# Uncharacterized protein (PA14_39790) in Pseudomonas aeruginosa

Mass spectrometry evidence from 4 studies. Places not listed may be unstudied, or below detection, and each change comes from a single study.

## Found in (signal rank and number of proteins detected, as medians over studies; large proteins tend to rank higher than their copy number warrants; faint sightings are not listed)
- cultured cells — no. 1800 of 2600 (3 studies, 860 to 1900)

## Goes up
- nutrient-replete growth vs 48 h nitrogen starvation, in Pseudomonas aeruginosa UCBPP-PA14 cells in MOPS minimal medium: 2.6-fold (n=4)

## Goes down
- 24 h carbon starvation (after nitrogen starvation) vs 48 h nitrogen starvation, in Pseudomonas aeruginosa UCBPP-PA14 cells in MOPS minimal medium: 8.6-fold (n=4)